# Proteins co-immunoprecipitated with HA-tagged ACKR3 from human HEK293T cells

ACKR3, formerly called CXCR7, is an atypical chemokine receptor that binds CXCL12 and CXCL11. It is usually held to signal mainly through β-arrestin rather than classical G-protein pathways, but this study found G-protein-dependent ACKR3 signalling in astrocytes, suggesting that G-protein involvement depends on cell type. ACKR3 is overexpressed in several tumours. To find its binding partners, N-terminally HA-tagged ACKR3 was transiently expressed in HEK293T cells, solubilized with the mild detergent DDM and captured on anti-HA agarose. Cells transfected with an empty plasmid went through the same immunoprecipitation as a background control.

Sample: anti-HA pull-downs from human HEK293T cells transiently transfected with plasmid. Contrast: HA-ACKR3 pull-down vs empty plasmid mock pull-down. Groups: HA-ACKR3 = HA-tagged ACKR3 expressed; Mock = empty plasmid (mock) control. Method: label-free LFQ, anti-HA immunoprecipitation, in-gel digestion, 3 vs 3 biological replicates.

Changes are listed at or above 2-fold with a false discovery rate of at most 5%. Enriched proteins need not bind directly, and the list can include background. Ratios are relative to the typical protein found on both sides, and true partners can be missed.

Of 1454 proteins tested, 63 were enriched.

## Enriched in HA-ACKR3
ACKR3	1200-fold, 3/3 agree
PSMD1	240-fold, 3/3 agree
HUWE1	170-fold, 3/3 agree
PSMB5	58-fold, 3/3 agree
PSMB1	50-fold, 3/3 agree
NUP210	49-fold, 3/3 agree
PSMD13	48-fold, 3/3 agree
AARS1	48-fold, 3/3 agree
IPO9	44-fold, 3/3 agree
PSMD12	37-fold, 3/3 agree
GART	30-fold, 3/3 agree
PSMA6	29-fold, 3/3 agree
PSMD2	28-fold, 3/3 agree
DCTN1	25-fold, 3/3 agree
PSMC4	25-fold, 3/3 agree
IPO4	25-fold, 3/3 agree
RPS27A/UBA52/UBB/…	23-fold, 3/3 agree
USP9X	22-fold, 3/3 agree
CANX	22-fold, 3/3 agree
PSMC3	21-fold, 3/3 agree
PSMD6	21-fold, 3/3 agree
LRPPRC	19-fold, 3/3 agree
PSMA2	19-fold, 3/3 agree
NGLY1	17-fold, 3/3 agree
NUP155	17-fold, 3/3 agree
NUP205	17-fold, 3/3 agree
PSMC6	17-fold, 3/3 agree
PSMC5	17-fold, 3/3 agree
PSMA7	17-fold, 3/3 agree
PSMC2	16-fold, 3/3 agree
TMX1	13-fold, 3/3 agree
BAG2	12-fold, 3/3 agree
PSMC1	12-fold, 3/3 agree
BSG	12-fold, 3/3 agree
IPO7	11-fold, 3/3 agree
VCP	11-fold, 3/3 agree
PSMD11	9.5-fold, 3/3 agree
PSMD14	9.3-fold, 3/3 agree
HLA-B	8.8-fold, 3/3 agree
UBXN1	8.6-fold, 3/3 agree
EMC2	8.3-fold, 3/3 agree
B4GAT1	7.9-fold, 3/3 agree
IPO5	7.2-fold, 3/3 agree
TNPO1	6.9-fold, 3/3 agree
CDKAL1	6.6-fold, 3/3 agree
DSP	6.3-fold, 3/3 agree
ATXN10	5.8-fold, 3/3 agree
CLTC	5.7-fold, 3/3 agree
LRRC40	5.6-fold, 3/3 agree
PPP6R3	5.6-fold, 3/3 agree
RPN2	5.5-fold, 3/3 agree
ATP1A1	5.4-fold, 3/3 agree
MTHFD1	5.4-fold, 3/3 agree
PSMD3	5.2-fold, 3/3 agree
STIP1	5.1-fold, 3/3 agree
ELP1	5.1-fold, 3/3 agree
GALNT2	5-fold, 3/3 agree
SNX5	5-fold, 3/3 agree
DNAJB1	4.9-fold, 3/3 agree
EIF4G2	4.6-fold, 3/3 agree
QSOX2	4.3-fold, 2/2 agree
GNAI2	4.2-fold, 3/3 agree
CLPX	3.6-fold, 3/3 agree

Apart from the bait itself, the most enriched proteins are dominated by 26S proteasome subunits and by ubiquitin-pathway and ER quality-control factors such as the E3 ligase HUWE1, VCP, NGLY1 and calnexin. Such factors often co-purify with overexpressed membrane receptors and may reflect turnover of misfolded receptor rather than signalling partners. Nuclear pore proteins and importins are also enriched, while histones and ribosomal proteins tend to be lower in the ACKR3 pull-downs.